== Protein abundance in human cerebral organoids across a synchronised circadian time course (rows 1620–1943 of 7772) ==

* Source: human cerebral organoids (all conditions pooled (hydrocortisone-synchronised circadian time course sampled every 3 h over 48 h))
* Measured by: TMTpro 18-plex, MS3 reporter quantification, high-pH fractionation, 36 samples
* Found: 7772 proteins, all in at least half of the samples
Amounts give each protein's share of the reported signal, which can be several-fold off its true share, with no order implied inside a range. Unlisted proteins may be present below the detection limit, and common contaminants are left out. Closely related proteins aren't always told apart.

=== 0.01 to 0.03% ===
AP2-associated protein kinase 1 (AAK1); Alanine--tRNA ligase, mitochondrial (AARS2); Phosphatidylserine lipase ABHD16A (ABHD16A); Medium-chain specific acyl-CoA dehydrogenase, mitochondrial (ACADM); Long-chain-fatty-acid--CoA ligase 4 (ACSL4); Actin-like protein 6A (ACTL6A); Actin-related protein 10 (ACTR10); Alpha-adducin (ADD1); Adhesion G-protein coupled receptor G1 (ADGRG1); Adenylosuccinate lyase (ADSL); Arf-GAP with GTPase, ANK repeat and PH domain-containing protein 1 (AGAP1); 1-acyl-sn-glycerol-3-phosphate acyltransferase delta (AGPAT4); Protein ELYS (AHCTF1); Neuroblast differentiation-associated protein AHNAK (AHNAK); Aminoacyl tRNA synthase complex-interacting multifunctional protein 2 (AIMP2); A-kinase anchor protein 8-like (AKAP8L); Annexin A11 (ANXA11); AP-2 complex subunit sigma (AP2S1); Amyloid beta precursor like protein 2 (APLP2); ADP-ribosylation factor GTPase-activating protein 1 (ARFGAP1); PRA1 family protein 3 (ARL6IP5); Damage-control phosphatase ARMT1 (ARMT1).
Actin-related protein 2/3 complex subunit 1A (ARPC1A); Arylsulfatase B (ARSB); V-type proton ATPase subunit D (ATP6V1D); Serine hydrolase BPHL (BPHL); Bromodomain-containing protein 4 (BRD4); Ribosome biogenesis protein BRX1 homolog (BRIX1); BRO1 domain-containing protein BROX (BROX); Transcription factor BTF3 (BTF3); Transcription factor BTF3 homolog 4 (BTF3L4); UPF0696 protein C11orf68 (C11orf68); Voltage-dependent calcium channel subunit alpha-2/delta-1 (CACNA2D1); Calcium-dependent secretion activator 1 (CADPS); Calumenin (CALU); Calmodulin-regulated spectrin-associated protein 1 (CAMSAP1); Calcyphosin (CAPS); Probable cysteine--tRNA ligase, mitochondrial (CARS2); Girdin (CCDC88A); Copper chaperone for superoxide dismutase (CCS); Leukocyte surface antigen CD47 (CD47); CD81 antigen (CD81); Cyclin-dependent kinase 5 (CDK5); CDK5 regulatory subunit-associated protein 3 (CDK5RAP3).
CUGBP Elav-like family member 1 (CELF1); CUGBP Elav-like family member 2 (CELF2); Centromere protein V (CENPV); Cingulin-like protein 1 (CGNL1); Chromosome alignment-maintaining phosphoprotein 1 (CHAMP1); Chitinase domain-containing protein 1 (CHID1); Charged multivesicular body protein 5 (CHMP5); CDGSH iron-sulfur domain-containing protein 2 (CISD2); CAP-Gly domain-containing linker protein 1 (CLIP1); Clathrin light chain B (CLTB); Protein canopy homolog 3 (CNPY3); Collagen alpha-1(XIV) chain (COL14A1); Collagen alpha-6(IV) chain (COL4A6); COP9 signalosome complex subunit 7b (COPS7B); Coronin-1B (CORO1B); Coronin-2B (CORO2B); Copine-2 (CPNE2); Cleavage and polyadenylation specificity factor subunit 1 (CPSF1); Carnitine O-palmitoyltransferase 2, mitochondrial (CPT2); Inactive carboxypeptidase-like protein X2 (CPXM2); Quinone oxidoreductase-like protein 1 (CRYZL1); Cleavage stimulation factor subunit 2 tau variant (CSTF2T).
RNA polymerase-associated protein CTR9 homolog (CTR9); Cytochrome b5 type B (CYB5B); CXXC motif containing zinc binding protein (CZIB); Dynactin subunit 5 (DCTN5); Epithelial discoidin domain-containing receptor 1 (DDR1); ATP-dependent RNA helicase DDX24 (DDX24); Probable ATP-dependent RNA helicase DDX41 (DDX41); 7-dehydrocholesterol reductase (DHCR7); Diablo IAP-binding mitochondrial protein (DIABLO); DmX-like protein 2 (DMXL2); Auxilin (DNAJC6); Dolichol-phosphate mannosyltransferase subunit 1 (DPM1); Developmentally-regulated GTP-binding protein 1 (DRG1); Developmentally-regulated GTP-binding protein 2 (DRG2); Dynein light chain 2, cytoplasmic (DYNLL2); Dynein light chain roadblock-type 1 (DYNLRB1/DYNLRB2); Elongation factor-like GTPase 1 (EFL1); Elongin-C (ELOC); Enolase-phosphatase E1 (ENOPH1); Transcription and mRNA export factor ENY2 (ENY2); Protein 4.1 (EPB41); Band 4.1-like protein 2 (EPB41L2).
Bifunctional epoxide hydrolase 2 (EPHX2); Endoplasmic reticulum aminopeptidase 1 (ERAP1); ERI1 exoribonuclease 3 (ERI3); Endoplasmic reticulum metallopeptidase 1 (ERMP1); Exocyst complex component 3 (EXOC3); Exocyst complex component 8 (EXOC8); Fatty acid-binding protein, heart (FABP3); Acyl-CoA 6-desaturase (FADS2); FAS-associated factor 2 (FAF2); Protein FAM171A2 (FAM171A2); FERM, ARHGEF and pleckstrin domain-containing protein 1 (FARP1); Fibrillin-1 (FBN1); Squalene synthase (FDFT1); NADPH:adrenodoxin oxidoreductase, mitochondrial (FDXR); Ferrochelatase, mitochondrial (FECH); Flap endonuclease 1 (FEN1); Pre-mRNA 3'-end-processing factor FIP1 (FIP1L1); Peptidyl-prolyl cis-trans isomerase FKBP10 (FKBP10); Fragile X messenger ribonucleoprotein 1 (FMR1); Tissue alpha-L-fucosidase (FUCA1); Polypeptide N-acetylgalactosaminyltransferase 2 (GALNT2); Neuromodulin (GAP43).
Lysophospholipase D GDPD1 (GDPD1); GMP reductase 2 (GMPR2); Guanine nucleotide-binding protein subunit alpha-11 (GNA11); Guanine nucleotide-binding protein G(i) subunit alpha-1 (GNAI1); Guanine nucleotide-binding protein G(I)/G(S)/G(T) subunit beta-2 (GNB2); Golgin subfamily A member 2 (GOLGA2); Golgin subfamily A member 3 (GOLGA3); Golgin subfamily A member 5 (GOLGA5); Golgin subfamily B member 1 (GOLGB1); Glypican-2 (GPC2); G-protein-signaling modulator 1 (GPSM1); GrpE protein homolog 1, mitochondrial (GRPEL1); Glycogen synthase kinase-3 alpha (GSK3A); Glutathione S-transferase Mu 2 (GSTM2); Heme-binding protein 2 (HEBP2); 3-hydroxyisobutyrate dehydrogenase, mitochondrial (HIBADH); HLA class I histocompatibility antigen, A alpha chain (HLA-A); Protein Hook homolog 3 (HOOK3); 17-beta-hydroxysteroid dehydrogenase type 2 (HSD17B2); Heat shock 70 kDa protein 12A (HSPA12A); Heat shock 70 kDa protein 13 (HSPA13); 17S U2 SnRNP complex component HTATSF1 (HTATSF1).
Serine protease HTRA2, mitochondrial (HTRA2); Insulin-degrading enzyme (IDE); Isocitrate dehydrogenase [NAD] subunit beta, mitochondrial (IDH3B); Intraflagellar transport protein 27 homolog (IFT27); 2-hydroxyacyl-CoA lyase 2 (ILVBL); BTB/POZ domain-containing protein KCTD12 (KCTD12); Kinesin-like protein KIF21B (KIF21B); Importin subunit alpha-3 (KPNA4); Importin subunit alpha-7 (KPNA6); Lysosome-associated membrane glycoprotein 1 (LAMP1); Ragulator complex protein LAMTOR1 (LAMTOR1); Ragulator complex protein LAMTOR3 (LAMTOR3); La-related protein 1 (LARP1); Endoplasmic reticulum junction formation protein lunapark (LNPK); Lysophosphatidylcholine acyltransferase 1 (LPCAT1); U6 snRNA-associated Sm-like protein LSm7 (LSM7); Latent-transforming growth factor beta-binding protein 1 (LTBP1); Microtubule-actin cross-linking factor 1, isoforms 1/2/3/4/5 (MACF1); Microtubule-associated protein 6 (MAP6); Mapk-regulated corepressor-interacting protein 1 (MCRIP1); MOB-like protein phocein (MOB4); RNA-binding protein Musashi homolog 1 (MSI1).
Serine/threonine-protein kinase mTOR (MTOR); Myotrophin (MTPN); Unconventional myosin-Ib (MYO1B); N-alpha-acetyltransferase 10 (NAA10); NAD kinase 2, mitochondrial (NADK2); Protein NDRG2 (NDRG2); Protein NDRG3 (NDRG3); Protein NDRG4 (NDRG4); NADH dehydrogenase [ubiquinone] 1 beta subcomplex subunit 10 (NDUFB10); Neurofilament light polypeptide (NEFL); Neuronal growth regulator 1 (NEGR1); Cysteine desulfurase (NFS1); Protein Niban 2 (NIBAN2); Protein NipSnap homolog 1 (NIPSNAP1); Deaminated glutathione amidase (NIT1); Nucleolar and coiled-body phosphoprotein 1 (NOLC1); Neuroplastin (NPTN); Neuronal cell adhesion molecule (NRCAM); Cancer-related nucleoside-triphosphatase (NTPCR); Tudor-interacting repair regulator protein (NUDT16L1); Nuclear pore complex protein Nup153 (NUP153); Nuclear pore complex protein Nup160 (NUP160).
Nuclear RNA export factor 1 (NXF1); OCIA domain-containing protein 2 (OCIAD2); Protein O-GlcNAcase (OGA); Optineurin (OPTN); Prolyl 3-hydroxylase 1 (P3H1); Prolyl 4-hydroxylase subunit alpha-2 (P4HA2); Mitochondrial import inner membrane translocase subunit TIM16 (PAM16); Protein disulfide-isomerase A5 (PDIA5); 3-phosphoinositide-dependent protein kinase 1 (PDPK1/PDPK2P); Protein pelota homolog (PELO); Pescadillo homolog (PES1); Peroxisomal biogenesis factor 19 (PEX19); Prefoldin subunit 2 (PFDN2); Prefoldin subunit 4 (PFDN4); Prefoldin subunit 6 (PFDN6); Serine/threonine-protein phosphatase PGAM5, mitochondrial (PGAM5); Phosphoglucomutase-like protein 5 (PGM5); Phytanoyl-CoA hydroxylase-interacting protein-like (PHYHIPL); Phosphoinositide 3-kinase regulatory subunit 4 (PIK3R4); 5'-3' exonuclease PLD3 (PLD3); Multifunctional procollagen lysine hydroxylase and glycosyltransferase LH3 (PLOD3); Mitochondrial-processing peptidase subunit alpha (PMPCA).
DNA-directed RNA polymerases I, II, and III subunit RPABC1 (POLR2E); Protein phosphatase 1 regulatory subunit 21 (PPP1R21); 5'-AMP-activated protein kinase catalytic subunit alpha-1 (PRKAA1); U4/U6 small nuclear ribonucleoprotein Prp4 (PRPF4); Ribose-phosphate pyrophosphokinase 2 (PRPS2); Proteasome activator complex subunit 3 (PSME3); Prostaglandin E synthase 3 (PTGES3); Prostaglandin F2 receptor negative regulator (PTGFRN); Prostaglandin reductase 1 (PTGR1); Pleiotrophin (PTN); Tyrosine-protein phosphatase non-receptor type 1 (PTPN1); Ras-related protein Rap-2b (RAP2B); RNA-binding protein 28 (RBM28); RNA-binding protein 47 (RBM47); Recombining binding protein suppressor of hairless (RBPJ); Chaperone Ric-8A (RIC8A); Replication protein A 32 kDa subunit (RPA2); Replication protein A 14 kDa subunit (RPA3); Large ribosomal subunit protein eL33 (RPL35A); Large ribosomal subunit protein eL36 (RPL36); Small ribosomal subunit protein eS25 (RPS25); Small ribosomal subunit protein eS28 (RPS28).
RNA 3'-terminal phosphate cyclase (RTCA); Deoxynucleoside triphosphate triphosphohydrolase SAMHD1 (SAMHD1); Saccharopine dehydrogenase-like oxidoreductase (SCCPDH); Secernin-3 (SCRN3); N-terminal kinase-like protein (SCYL1); Translocation protein SEC63 homolog (SEC63); Leukocyte elastase inhibitor (SERPINB1); Splicing factor 1 (SF1); Endophilin-B1 (SH3GLB1); Mitochondrial adenyl nucleotide antiporter SLC25A24 (SLC25A24); STE20-like serine/threonine-protein kinase (SLK); Mothers against decapentaplegic homolog 4 (SMAD4); Synaptosomal-associated protein 25 (SNAP25); Clathrin coat assembly protein AP180 (SNAP91); Vacuolar-sorting protein SNF8 (SNF8); U2 small nuclear ribonucleoprotein B'' (SNRPB2); Beta-2-syntrophin (SNTB2); Sorting nexin-5 (SNX5); VPS10 domain-containing receptor SorCS2 (SORCS2); SPARC (SPARC); Signal peptidase complex subunit 2 (SPCS2); Spindlin-1 (SPIN1).
Serine/arginine repetitive matrix protein 1 (SRRM1); Translocon-associated protein subunit alpha (SSR1); Cohesin subunit SA-2 (STAG2); Serine/threonine-protein kinase 3 (STK3); Striatin-3 (STRN3); Transcription elongation factor SPT6 (SUPT6H); Nesprin-2 (SYNE2); Synaptojanin-1 (SYNJ1); TBC1 domain family member 24 (TBC1D24); Transcription elongation factor A protein 1 (TCEA1); Transcription factor A, mitochondrial (TFAM); THUMP domain-containing protein 1 (THUMPD1); Nucleolysin TIAR (TIAL1); Mitochondrial import inner membrane translocase subunit TIM44 (TIMM44); Transmembrane 9 superfamily member 4 (TM9SF4); Thymosin beta-10 (TMSB10); DNA topoisomerase 2-alpha (TOP2A); Torsin-1A-interacting protein 1 (TOR1AIP1); Transformer-2 protein homolog alpha (TRA2A); Tripartite motif-containing protein 3 (TRIM3); E3 ubiquitin-protein ligase TRIM33 (TRIM33); tRNA methyltransferase 10 homolog C (TRMT10C).
Tetratricopeptide repeat protein 38 (TTC38); Vang-like protein 2 (VANGL2); Deubiquitinating protein VCPIP1 (VCPIP1); Vacuolar protein sorting-associated protein 26A (VPS26A); Vacuolar protein sorting-associated protein 33B (VPS33B); Visinin-like protein 1 (VSNL1); WD repeat and FYVE domain-containing protein 1 (WDFY1); WD repeat domain phosphoinositide-interacting protein 2 (WIPI2); Zinc finger C2HC domain-containing protein 1A (ZC2HC1A); Zinc finger protein 512 (ZNF512); Zinc finger protein 638 (ZNF638); Zyxin (ZYX).

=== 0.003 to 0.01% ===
sn-1-specific diacylglycerol lipase ABHD11 (ABHD11); ADP-ribosylation factor 4 (ARF4); Arfaptin-1 (ARFIP1); AT-rich interactive domain-containing protein 1A (ARID1A); Probable phospholipid-transporting ATPase IIA (ATP9A); Bcl-2-like protein 13 (BCL2L13); PAT complex subunit CCDC47 (CCDC47); Carboxypeptidase E (CPE); Casein kinase I isoform alpha (CSNK1A1); Dephospho-CoA kinase domain-containing protein (DCAKD); Protein diaphanous homolog 1 (DIAPH1); Divergent protein kinase domain 2A (DIPK2A); Ephrin type-B receptor 2 (EPHB2); Protein FAM50A (FAM50A); RNA 2'-O-methyltransferase FBLL1 (FBLL1).
FSD1-like protein (FSD1L); Mannose-1-phosphate guanylyltransferase catalytic subunit beta (GMPPB); Guanine nucleotide-binding protein G(I)/G(S)/G(O) subunit gamma-12 (GNG12); Gephyrin (GPHN); Beta-hexosaminidase subunit alpha (HEXA); Isocitrate dehydrogenase [NAD] subunit alpha, mitochondrial (IDH3A); IQ motif and SEC7 domain-containing protein 1 (IQSEC1); Lysine-specific demethylase 3B (KDM3B); Ragulator complex protein LAMTOR2 (LAMTOR2); Mitofusin-2 (MFN2); Diphosphoinositol polyphosphate phosphohydrolase 3-beta (NUDT11); Peptidyl-prolyl cis-trans isomerase D (PPID); Peptidyl-prolyl cis-trans isomerase-like 1 (PPIL1); Guanine nucleotide-exchange factor SEC12 (PREB); Tyrosine-protein phosphatase non-receptor type 12 (PTPN12).
Glycogen phosphorylase, muscle form (PYGM); Ribosomal protein S6 kinase alpha-3 (RPS6KA3); Septin-10 (SEPTIN10); Splicing factor 3A subunit 2 (SF3A2); Mitochondrial outer membrane protein SLC25A46 (SLC25A46); Spermidine synthase (SRM); SRSF protein kinase 2 (SRPK2); Serine/arginine-rich splicing factor 2 (SRSF2); TAR DNA-binding protein 43 (TARDBP); TBC1 domain family member 15 (TBC1D15); Treacle protein (TCOF1); Transportin-3 (TNPO3); SUMO-conjugating enzyme UBC9 (UBE2I); Ubiquitin-conjugating enzyme E2 variant 1 (UBE2V1); UBX domain-containing protein 7 (UBXN7).
WD repeat-containing protein 18 (WDR18); WD repeat-containing protein 48 (WDR48); Exportin-5 (XPO5).